SKI3 subunit of superkiller complex (Skic3), Rattus norvegicus

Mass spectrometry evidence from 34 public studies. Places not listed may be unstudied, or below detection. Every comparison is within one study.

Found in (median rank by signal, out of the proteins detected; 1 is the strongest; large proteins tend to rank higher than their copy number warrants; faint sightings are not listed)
* prostate [rank 680 of 3900 (1 study)]
* frontal cortex [rank 1600 of 5800 (2 studies, 980 to 2200)]
* medial prefrontal cortex [rank 1500 of 4500 (1 study)]
* cultured neuronal cells [rank 1900 of 6300 (1 study)]
* INS-1 cells [rank 1900 of 5000 (1 study)]
* INS-1E cells [rank 2700 of 10000 (1 study)]
* spinal cord [rank 2300 of 6700 (2 studies)]
* cerebellar white matter [rank 2000 of 4900 (1 study)]
* lung [rank 2600 of 7600 (2 studies, 2200 to 3000)]
* kidney [rank 2500 of 7300 (3 studies, 2300 to 3300)]
* trigeminal ganglion [rank 2200 of 4800 (1 study)]
* cardiac fibroblasts [rank 1700 of 2800 (1 study)]
* hippocampus [rank 2400 of 5600 (5 studies, 1500 to 3200)]
* PC12 cells [rank 2100 of 3900 (1 study)]
* liver [rank 2100 of 3700 (5 studies, 290 to 2500)]
* nucleus accumbens [rank 2700 of 5900 (2 studies, 1900 to 3500)]
* heart [rank 2700 of 5500 (2 studies, 2500 to 2800)]
* NR8383 cells [rank 2900 of 6000 (1 study)]
* cerebellum molecular layer [rank 2700 of 5100 (1 study)]
* cardiomyocytes [rank 2100 of 3000 (1 study)]
* testis [rank 2500 of 4400 (2 studies, 2100 to 2900)]
* heart left ventricle [rank 2600 of 3900 (1 study)]
* bone marrow mesenchymal stromal cells [rank 3500 of 7300 (1 study)]
* kidney tubules [rank 3400 of 5900 (1 study)]
* glomerulus [rank 3500 of 6200 (1 study)]
* cortical neurons [rank 3200 of 4700 (1 study)]
* medial amygdala [rank 3100 of 4500 (1 study)]

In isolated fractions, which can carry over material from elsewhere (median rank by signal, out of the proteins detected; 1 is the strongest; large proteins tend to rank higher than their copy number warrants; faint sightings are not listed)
* frontal cortex, synaptosomes [rank 1100 of 6700 (1 study)]
* INS-1E cells, cytoplasm [rank 1800 of 6800 (1 study)]
* INS-1E cells, membranes [rank 2800 of 9300 (1 study)]

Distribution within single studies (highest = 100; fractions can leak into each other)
* fractions of INS-1E cells: cytoplasm 100, whole 56, membranes 51, nucleus 14

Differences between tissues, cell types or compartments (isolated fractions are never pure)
* nucleus vs total lysate, in Rattus norvegicus INS-1E cells: 3.9-fold lower (n=3)